**Saccharomyces cerevisiae CIC1 – Proteasome-interacting protein CIC1**

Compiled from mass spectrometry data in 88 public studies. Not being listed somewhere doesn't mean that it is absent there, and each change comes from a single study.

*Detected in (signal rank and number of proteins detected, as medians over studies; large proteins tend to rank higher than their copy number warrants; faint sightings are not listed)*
cultured cells — no. 810 of 3200 (74 studies, middle half 590 to 1100)
meiotic cells — no. 1600 of 2600 (1 study)

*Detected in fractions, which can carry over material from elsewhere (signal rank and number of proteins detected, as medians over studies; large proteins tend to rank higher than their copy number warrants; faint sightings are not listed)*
cultured cells, crude membranes — no. 140 of 3500 (1 study)
cultured cells, ER membranes, Rtn1 immunoisolation — no. 130 of 1600 (1 study)
cultured cells, chromatin — no. 230 of 4300 (2 studies, 130 to 330)
cultured cells, 78,000 g pellet — no. 220 of 2800 (1 study)
cultured cells, 24,000 g pellet — no. 300 of 3400 (1 study)
cultured cells, ribosomes — no. 260 of 1900 (1 study)
cultured cells, size-exclusion fraction 5 (high molecular weight) — no. 160 of 610 (1 study)
cultured cells, 12,000 g pellet — no. 400 of 3600 (1 study)
cultured cells, size-exclusion fraction 6 (high molecular weight) — no. 160 of 580 (1 study)
cultured cells, nucleus — no. 400 of 3400 (2 studies, 200 to 600)
cultured cells, insoluble fraction — no. 380 of 3000 (2 studies, 310 to 460)
cultured cells, pellet fraction (high molecular weight complexes) — no. 220 of 830 (1 study)
cultured cells, 6,000 g pellet — no. 600 of 4000 (1 study)
cultured cells, 1,000 g pellet — no. 610 of 3900 (1 study)
cultured cells, soluble fraction — no. 550 of 2700 (1 study)
cultured cells, 3,000 g pellet — no. 800 of 3900 (1 study)
cultured cells, cytosol — no. 670 of 2600 (1 study)

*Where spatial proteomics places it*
nucleus — yeast cells

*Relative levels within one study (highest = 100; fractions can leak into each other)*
fractions of cultured cells: ER membranes, Rtn1 immunoisolation 100, crude membranes 42, whole 20, carbonate-washed membranes 5
fractions of cultured cells: 78,000 g pellet 100, 24,000 g pellet 69, 12,000 g pellet 49, 1,000 g pellet 42, down to cytosol 24

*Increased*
2 h recovery vs YPE growth, wild type — Saccharomyces cerevisiae cells — 1.9-fold (n=3)

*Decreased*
tunicamycin (4 h) vs untreated — wild-type Saccharomyces cerevisiae cells grown in SCD medium — 2.8-fold (n=4)
tunicamycin (4 h) vs untreated, in rpn4 deletion cells — wild-type Saccharomyces cerevisiae cells grown in SCD medium — 2.8-fold (n=4)
Zeocin vs untreated, in wild-type cells — chromatin fraction of alpha-factor G1-arrested Saccharomyces cerevisiae cells — 1.7-fold (n=3)
42 °C for 60 min vs 25 °C, Hsf1-depleted Msn2/4-deleted cells — Saccharomyces cerevisiae cells — 2.2-fold (n=3)
37 °C for 60 min vs 25 °C, Hsf1-depleted Msn2/4-deleted cells — Saccharomyces cerevisiae cells — 2.4-fold (n=3)
Hsf1 depletion with Msn2/Msn4 deletion vs wild type, at 37 °C for 60 min — Saccharomyces cerevisiae cells — 1.8-fold (n=3)
42 °C for 30 min vs 25 °C, Hsf1-depleted Msn2/4-deleted cells — Saccharomyces cerevisiae anchor-away strain cells — 2-fold (n=3)
Hsf1 depletion with Msn2/Msn4 deletion vs control strain, at 42 °C for 30 min — Saccharomyces cerevisiae anchor-away strain cells — 1.6-fold (n=3)
8 mM DTT (2 h) vs untreated — whole-cell homogenate of Saccharomyces cerevisiae (strain SSY122) cells grown in SCD medium — 1.7-fold (n=3)
2 ug/ml tunicamycin (3 h) vs untreated — whole-cell homogenate of Saccharomyces cerevisiae (strain SSY122) cells grown in SCD medium — 1.9-fold (n=3)
ethanol vs glucose as carbon source, wild type — Saccharomyces cerevisiae cells — 1.9-fold (n=4)

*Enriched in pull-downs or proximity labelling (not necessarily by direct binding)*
eGFP-Atg8 pull-down (Ede1 AIM mutant) vs untagged control — anti-GFP pull-downs from rapamycin-treated Saccharomyces cerevisiae cells — 2.4-fold (n=4)
eIF2A-TAP pull-down vs total lysate input — Saccharomyces cerevisiae eIF2A-TAP strain with catalytic-dead Xrn1 (D206A), grown in YPGlu medium — 2.7-fold (n=6)
Prp43-TAP pull-down vs untagged control pull-down — TAP pull-downs from Saccharomyces cerevisiae BY4741 cells grown in YPD — 4.7-fold (n=4)
Utp18-GFP pull-down vs GFP alone, both with empty vector — GFP-Trap pull-downs from baker's yeast cells — 2.2-fold (n=4)

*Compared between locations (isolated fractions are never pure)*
pellet vs supernatant fraction, unstressed — high-speed sedimentation fractions of cross-linked lysate of Saccharomyces cerevisiae cells expressing Myc-tagged Tpk3 — 4.5-fold higher (n=3)
Elo3-isolated ER membranes vs whole cell lysate — Saccharomyces cerevisiae cells expressing Elo3 bait grown in SCD complete medium — 4.9-fold lower (n=3)
Rtn1-isolated ER membranes vs whole cell lysate — Saccharomyces cerevisiae cells expressing Rtn1 bait grown in SCD complete medium — 4.3-fold lower (n=3)

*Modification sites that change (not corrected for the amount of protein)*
S10 phosphorylation (P38779): rim15 deletion vs wild type, both treated with rapamycin for 1 h — Saccharomyces cerevisiae cells grown in synthetic dextrose complete medium — 2.4-fold lower (n=3)
S14 phosphorylation (P38779): nitrogen starvation vs exponential growth, wild type — Saccharomyces cerevisiae wild-type cells grown in synthetic dextrose complete medium — 1.6-fold lower (n=6)
S359 phosphorylation (P38779): 8 days of starvation vs exponential growth, both untreated — Saccharomyces cerevisiae cells grown in SD medium — 4.4-fold higher (n=3)
S366 phosphorylation (P38779): 8 days of starvation vs exponential growth, both untreated — Saccharomyces cerevisiae cells grown in SD medium — 2.5-fold higher (n=3)
S7 phosphorylation (P38779): starvation vs exponential growth — Saccharomyces cerevisiae BY4741 cells — 1.7-fold lower (n=2)
T15 phosphorylation (P38779): nocodazole mitotic arrest (90 min) vs early S-phase (30 min) after release from G1 — W303 Saccharomyces cerevisiae cells synchronized in G1 with alpha factor and released — 1.4-fold higher (n=3)
T15 phosphorylation (P38779): nitrogen starvation vs exponential growth, wild type — Saccharomyces cerevisiae wild-type cells grown in synthetic dextrose complete medium — 1.7-fold lower (n=6)
T15 phosphorylation (P38779): starvation vs exponential growth — Saccharomyces cerevisiae BY4741 cells — quantified only in Exponential (n=2)